## CDP

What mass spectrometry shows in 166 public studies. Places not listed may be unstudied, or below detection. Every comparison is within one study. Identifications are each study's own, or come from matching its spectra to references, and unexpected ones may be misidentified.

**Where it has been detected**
* liver (Mus musculus) | 13 studies
* infected red blood cells (Plasmodium falciparum with Homo sapiens) | 12 studies
* K562 cells (Homo sapiens) | 6 studies
* heart (Mus musculus) | 5 studies
* kidney (Mus musculus) | 5 studies
* lung (Mus musculus) | 4 studies
* cultured cells (Escherichia coli) | 3 studies
* blood plasma (Mus musculus) | 3 studies
* brain (Mus musculus) | 3 studies
* spleen (Mus musculus) | 3 studies
* bone marrow-derived macrophages (Mus musculus) | 3 studies
* cultured cells (Saccharomyces cerevisiae) | 3 studies
* cultured cells (Synechococcus elongatus) | 3 studies
* larva (Danio rerio) | 2 studies
* cultured cells (Enterococcus faecalis) | 2 studies
* pancreas (Homo sapiens) | 2 studies
* A375 cells (Homo sapiens) | 2 studies
* HEK293 cells (Homo sapiens) | 2 studies
* SEM cells (Homo sapiens) | 2 studies
* MDA-MB-231 cells (Homo sapiens) | 2 studies
* CD8+ T cells (Mus musculus) | 2 studies
* CD4+ T cells (Mus musculus) | 2 studies
* retina (Mus musculus) | 2 studies
* cortex (Mus musculus) | 2 studies
* hippocampus (Mus musculus) | 2 studies
* liver (Rattus norvegicus) | 2 studies
* right ventricle (Rattus norvegicus) | 2 studies
* cultured cells (Bacillus subtilis) | 1 study
* whole animal (Caenorhabditis elegans) | 1 study
* L1 larva (Caenorhabditis elegans) | 1 study
* embryo (Danio rerio) | 1 study
* liver (Danio rerio) | 1 study
* MDA-MB-468 cells (Homo sapiens) | 1 study
* liver (Homo sapiens) | 1 study
* MCF-7 cells (Homo sapiens) | 1 study
* fibroblasts (Homo sapiens) | 1 study
* NCI/ADR-RES cells (Homo sapiens) | 1 study
* HT-1080 cells (Homo sapiens) | 1 study
* HK-2 cells (Homo sapiens) | 1 study
* 786-O cells (Homo sapiens) | 1 study
* 786-M1A cells (Homo sapiens) | 1 study
* 786-M2A cells (Homo sapiens) | 1 study
* MOLM-13 cells (Homo sapiens) | 1 study
* neutrophils (Homo sapiens) | 1 study
* UOK262 cells (Homo sapiens) | 1 study
* left ventricle (Homo sapiens) | 1 study
* prostate tumor xenograft (Homo sapiens with Mus musculus) | 1 study
* multiple myeloma cells (Homo sapiens) | 1 study
* peripheral blood mononuclear cells (Homo sapiens) | 1 study
* tumor-associated myeloid cells (Homo sapiens) | 1 study
* xenograft tumor (Homo sapiens with Mus musculus) | 1 study
* cortical organoids (Homo sapiens) | 1 study
* feces (Homo sapiens) | 1 study
* CD8 CAR-T cells (Homo sapiens) | 1 study
* glioblastoma cells (Homo sapiens) | 1 study
* JHOC-5 cells (Homo sapiens) | 1 study
* blood serum (Homo sapiens) | 1 study
* skin-derived cells (Homo sapiens) | 1 study
* U2OS cells (Homo sapiens) | 1 study
* BT-474 cells (Homo sapiens) | 1 study
* pulmonary artery smooth muscle cells (Homo sapiens) | 1 study
* lymphoblastoid cells (Homo sapiens) | 1 study
* iPSC-derived cardiomyocytes (Homo sapiens) | 1 study
* MIA PaCa-2 cells (Homo sapiens) | 1 study
* CAR-T cells (Homo sapiens) | 1 study
* blood (Homo sapiens) | 1 study
* A375-VR cells (Homo sapiens) | 1 study
* natural killer cells (Homo sapiens) | 1 study
* IMR-90 cells (Homo sapiens) | 1 study
* H1299 cells (Homo sapiens) | 1 study
* HEK293T cells (Homo sapiens) | 1 study
* red blood cells (Homo sapiens) | 1 study
* clear cell renal cell carcinoma (Homo sapiens) | 1 study
* kidney (Homo sapiens) | 1 study
* cerebral cortex (Homo sapiens) | 1 study
* lymphoblastoid cell lines (Homo sapiens) | 1 study
* neural progenitor cells (Homo sapiens) | 1 study
* iPSC-derived forebrain excitatory neurons (Homo sapiens) | 1 study
* 143B cells (Homo sapiens) | 1 study
* 143B cells (Homo sapiens with Saccharomyces cerevisiae) | 1 study
* NALM-6 cells (Homo sapiens) | 1 study
* REH cells (Homo sapiens) | 1 study
* PC-3 cells (Homo sapiens) | 1 study
* MDS-L cells (Homo sapiens) | 1 study
* SEM cells from CNS (Homo sapiens) | 1 study
* cecal contents (Mesocricetus auratus) | 1 study
* kidney cortex (Mus musculus) | 1 study
* quadriceps muscle (Mus musculus) | 1 study
* cecal contents (Mus musculus) | 1 study
* skeletal muscle (Mus musculus) | 1 study
* soft tissue sarcoma (Mus musculus) | 1 study
* intestinal organoids (Mus musculus) | 1 study
* podocytes (Mus musculus) | 1 study
* heart ventricle (Mus musculus) | 1 study
* brown adipose tissue (Mus musculus) | 1 study
* stress erythroid progenitors (Mus musculus) | 1 study
* duodenum (Mus musculus) | 1 study
* colon (Mus musculus) | 1 study
* skeletal muscle (tibialis anterior) (Mus musculus) | 1 study
* skeletal muscle (upper arm) (Mus musculus) | 1 study
* 4T1 cells (Mus musculus) | 1 study
* hematopoietic stem and progenitor cells (Mus musculus) | 1 study
* tumor-infiltrating neutrophils (Mus musculus) | 1 study
* kidney epithelial cells (Mus musculus) | 1 study
* cerebral cortex (Mus musculus) | 1 study
* hypothalamus neurons (Mus musculus) | 1 study
* tumor-associated myeloid cells (Mus musculus) | 1 study
* blood CD8+ T cells (Mus musculus) | 1 study
* spleen and lymph node CD8+ T cells (Mus musculus) | 1 study
* choroid plexus (Mus musculus) | 1 study
* peripheral blood mononuclear cells (Mus musculus) | 1 study
* KPC FC1245 cells (Mus musculus) | 1 study
* Panc02 cells (Mus musculus) | 1 study
* fetal brain (Mus musculus) | 1 study
* fetal heart (Mus musculus) | 1 study
* fetal liver (Mus musculus) | 1 study
* placenta (Mus musculus) | 1 study
* HY19636 cells (Mus musculus) | 1 study
* MEL cells (Mus musculus) | 1 study
* cecum (Mus musculus) | 1 study
* frontal cortex (Mus musculus) | 1 study
* CAR-T cells (Mus musculus) | 1 study
* bladder (Mus musculus) | 1 study
* pancreas (Mus musculus) | 1 study
* thymus (Mus musculus) | 1 study
* tongue (Mus musculus) | 1 study
* Pfa1 cells (Mus musculus) | 1 study
* gastrocnemius muscle (Mus musculus) | 1 study
* extensor digitorum longus muscle (Mus musculus) | 1 study
* soleus muscle (Mus musculus) | 1 study
* lung tumor-derived cell lines (Mus musculus) | 1 study
* 3T3-L1 cells (Mus musculus) | 1 study
* natural killer cells (Mus musculus) | 1 study
* astrocytes (Mus musculus) | 1 study
* small cell lung cancer cells (Mus musculus) | 1 study
* T cells (Mus musculus) | 1 study
* flag leaf (Oryza sativa) | 1 study
* leaf (Oryza sativa) | 1 study
* rumen fluid (Ovis aries) | 1 study
* cultured cells (Plasmodium falciparum) | 1 study
* infected red blood cells (Plasmodium falciparum) | 1 study
* cultured cells (Porphyromonas gingivalis) | 1 study
* gastrocnemius muscle (Rattus norvegicus) | 1 study
* heart (Rattus norvegicus) | 1 study
* white adipose tissue (Rattus norvegicus) | 1 study
* right atrium (Rattus norvegicus) | 1 study
* adult female worms (Schistosoma mansoni) | 1 study
* cultured cells (Trypanosoma brucei brucei) | 1 study
* kernel (Zea mays) | 1 study
* cecal microbiota (microbial community) | 1 study
* lake water column (microbial community) | 1 study

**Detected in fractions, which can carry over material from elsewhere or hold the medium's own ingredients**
* cardiac fibroblasts, culture medium (Homo sapiens) | 1 study
* lymphoblastoid cell lines, culture medium (Homo sapiens) | 1 study
* cultured cells, culture medium (Veillonella parvula) | 1 study

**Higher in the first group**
* mouse 3T3-L1 cells | MDI differentiation day 2 vs undifferentiated | 2.7x (n=3)
* CD19-BBz CAR-T CD8 cells expanded in culture with IL-2 from mice | MCJ knockout vs wild type | 1.5x (n=4)
* Enterococcus faecalis OG1RF cultured in FMC-AUG medium to OD600 0.25 | decoyinine (0.1 mg/mL, 15 min) vs DMSO | 1.8x (n=3)
* Saccharomyces cerevisiae cells grown in synthetic complete medium | GSH1 deletion vs wild type | 2.5x (n=5)
* Bacillus subtilis CU1065 cells grown in LB | 0.15 mM MnCl2 for 60 min vs untreated, yqgC deletion | 1.6x (n=3)
* gastrocnemius muscle of 11-week-old male C57BL/6J mice | FoxO1 transgenic vs wild type | 1.6x (n=4)
* cultured human glioblastoma cells | CKi (8 h) vs untreated | 2.2x (n=3)
* human HT1080 cells | ML162 (10 µM, 2 h) vs DMSO | 2.1x (n=3)
* human HT1080 cells | RSL3 (10 µM, 2 h) vs DMSO | 1.7x (n=3)
* P. falciparum 3D7-infected human erythrocyte cultures | indolmycin vs untreated, 88 h after drug administration (second cycle, 44 hpi) | 1.9x (n=3)
* magnetically enriched Plasmodium falciparum 3D7-infected human red blood cells in culture | MMV019721 (10x IC50, 2.5 h) vs untreated | 2x (n=6)
* magnetically enriched Plasmodium falciparum 3D7-infected human red blood cells in culture | MMV084978 (10x IC50, 2.5 h) vs untreated | 2x (n=6)
* MACS-purified trophozoite-stage Plasmodium falciparum 3D7-infected human red blood cells | MLN0128 (10x IC50, 2.5 h) vs untreated | 2.2x (n=3)
* purified 3D7 Plasmodium falciparum-infected human red blood cells | halofuginone (10x IC50, 2.5 h) vs no drug | 2.6x (n=3)
* purified 3D7 Plasmodium falciparum-infected human red blood cells | MMV1081413 (10x IC50, 2.5 h) vs no drug | 3x (n=3)
* purified 3D7 Plasmodium falciparum-infected human red blood cells | MMV1091186 (10x IC50, 2.5 h) vs no drug | 1.8x (n=3)
* purified 3D7 Plasmodium falciparum-infected human red blood cells | MMV1578884 (10x IC50, 2.5 h) vs no drug | 2.3x (n=3)
* purified 3D7 Plasmodium falciparum-infected human red blood cells | TCMDC-124553 (10x IC50, 2.5 h) vs no drug | 1.8x (n=3)
* magnetically purified Plasmodium falciparum 3D7-infected red blood cells | AZD0156 (10x IC50, 2.5 h) vs no drug | 1.6x (n=3)
* human K562 cells | GF109203X (5 µM, 6 days) vs vehicle, both in 100 nM folic acid | 1.6x (n=4)
* liver of adult female BALB/c mice | 4T1 breast cancer (14 days) vs sham, in wild type | 1.7x (n=5)
* liver of male C57BL/6NCrl mice | 24-month-old vs 3-month-old | 1.8x (n=7)
* liver of aged mice vs liver of aged C57BL/6 mice | beta-thalassemia model vs wild type | 3.7x (n=9)
* human NALM6 leukemia cells | BCS plus copper chloride vs BCS alone | 1.8x (n=3)
* human REH leukemia cells | BCS vs vehicle | 2x (n=3)
* right atrial tissue of ex vivo Langendorff-perfused rat hearts | 25 min ischemia with 30 min reperfusion vs non-ischemic control | 4.5x (n=3)
* right ventricular free wall of adult male rats | monocrotaline with vehicle vs control | 2.4x (n=10)
* human SEM leukemia cells | BCS with CuCl2 rescue vs BCS alone | 2.3x (n=3)
* human SEM leukemia cells | pyruvate and uridine supplementation vs none, both with 50 uM BCS | 2x (n=3)
* human SEM leukemia cells | pyruvate and uridine vs vehicle | 1.5x (n=3)
* human SEM leukemia cells expressing Cas9 and a control intergenic sgRNA | pyruvate and uridine vs vehicle, in control sgRNA cells | 1.5x (n=3)
* human SEM leukemia cells expressing Cas9 and an SLC31A1-targeting sgRNA | pyruvate and uridine vs vehicle, in SLC31A1 knockout cells | 1.6x (n=3)
* human SEM leukemia cells | BCS with inosine and uridine vs BCS alone | 2.7x (n=3)
* human SEM leukemia cells | inosine and uridine vs vehicle | 1.8x (n=3)

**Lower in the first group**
* human 143B osteosarcoma cells | antimycin and myxothiazol (24 h) vs ethanol vehicle, in wild-type cells | 12x (n=3)
* mouse 3T3-L1 cells | MDI differentiation day 8 vs undifferentiated | 2.7x (n=3)
* human A375 melanoma cells | vemurafenib-resistant vs parental | 2.2x (n=4)
* bone marrow-derived macrophages from mice, cultured with L929-conditioned medium | LPS priming and ATP stimulation vs untreated | 5.4x (n=4)
* activated splenic naive CD8+ T cells from male C57BL/6J mice, cultured with anti-CD3, anti-CD28 and IL-2 for 24 h | G6pd knockout vs G6pd control | 62x (n=3)
* activated splenic CD8+ T cells from mice, cultured 24 h with anti-CD3, anti-CD28 and IL-2 | Pgd knockout vs Pgd flox/flox control | 3.1x (n=3)
* Bacillus subtilis yqgC sodA double mutant cells grown in LB vs Bacillus subtilis CU1065 cells grown in LB | yqgC sodA mutant vs wild type, both with 0.15 mM MnCl2 | 1.6x (n=3)
* Porphyromonas gingivalis ATCC 33277 cells grown in TSB | curcumin vs untreated, 24 h anaerobic growth in TSB | 2.1x (n=3)
* heart of adult mice | 10 Gy irradiation vs no irradiation, both saline-infused | 4.4x (n=4)
* heart of male C57BL/6NCrl mice | 24-month-old vs 3-month-old | 1.5x (n=7)
* trophozoite-stage Plasmodium falciparum-infected human red blood cells | atovaquone (10x IC50, 2.5 h) vs untreated, drug-sensitive D6 strain | 1.8x (n=3)
* human iPSC-derived forebrain excitatory neurons after 4 weeks of maturation | fragile X syndrome vs isogenic control | 2.1x (n=3)
* human K562 cells cultured in RPMI | 100 nM folic acid vs 2,000 nM folic acid (6 days) | 1.9x (n=4)
* human K562 cells | 100 nM folic acid for 4 days vs 2,000 nM folic acid | 1.7x (n=4)
* human K562 cells | 100 nM folic acid for 8 days vs 2,000 nM folic acid | 2x (n=3)
* human adjacent normal kidney tissue from patients with clear cell renal cell carcinoma | warm ischaemia (10-60 min) after resection vs intraoperative in vivo sampling | 5.6x (n=5)
* Fh1 floxed mouse kidney epithelial cells expressing Cas9 | Fh1 knockout vs Fh1 floxed, both with Cas9 only | 1.8x (n=3)
* human MDA-MB-468 breast cancer cells | homocysteine medium (24 h) vs methionine medium | 1.5x (n=4)
* human MDA-MB-468 breast cancer cells | homocysteine medium (48 h) vs methionine medium | 1.9x (n=4)
* mouse erythroleukemia (MEL) cells | AICAR (500 nM) vs vehicle, both in 2000 nM folic acid | 2.5x (n=3)
* mouse erythroleukemia (MEL) cells | GF109203X vs vehicle, both at 2000 nM folic acid | 1.7x (n=4)
* mouse erythroleukemia (MEL) cells | GF109203X vs vehicle, both at 100 nM folic acid | 1.8x (n=4)
* human NALM6 leukemia cells | BCS vs vehicle | 1.8x (n=3)
* human NALM6 B-cell acute lymphoblastic leukemia cells | BCS copper chelation (6-8 days) vs vehicle | 2x (n=3)
* human REH leukemia cells | BCS plus copper chloride vs BCS alone | 2.4x (n=3)
* right ventricular free wall of adult male rats | SC144 vs vehicle, both in monocrotaline rats | 2.6x (n=10)
* human SEM leukemia cells | BCS vs vehicle | 3.2x (n=3)
* small cell lung cancer cells derived from Rb1/Trp53 floxed (RP) mouse tumours | ASCL1-high neuroendocrine floaters vs ASCL1-low non-neuroendocrine stickers | 1.6x (n=10)
* spleen of mice | 10 Gy irradiation vs not irradiated, both saline-infused | 20x (n=4)
* spleen of mice | 11 Gy irradiation vs not irradiated, both saline-infused | 20x (n=4)
* spleen of mice | 10 Gy irradiation vs not irradiated, both iron-infused | 5.3x (n=5)
* whole Caenorhabditis elegans worms | fasting for 4 hours vs fed ad libitum | 1.6x (n=3)